# nup133.L – nuclear pore complex protein Nup133 in Xenopus laevis

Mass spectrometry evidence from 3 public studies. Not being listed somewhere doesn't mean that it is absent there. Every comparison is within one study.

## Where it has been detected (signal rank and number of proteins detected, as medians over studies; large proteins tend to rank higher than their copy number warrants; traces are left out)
oocytes; #2100 of 5100 (1 study)

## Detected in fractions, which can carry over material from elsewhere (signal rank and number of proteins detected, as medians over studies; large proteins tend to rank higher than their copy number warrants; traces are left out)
egg extract, chromatin; #85 of 1200 (1 study)
egg extract, sucrose gradient fraction; #420 of 2000 (1 study)

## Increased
Ran-L43E and PEG 3350 (lamin assembly conditions) vs buffer only — sucrose gradient fraction 10 of interphase egg extract from Xenopus laevis — 5.7× (n=3)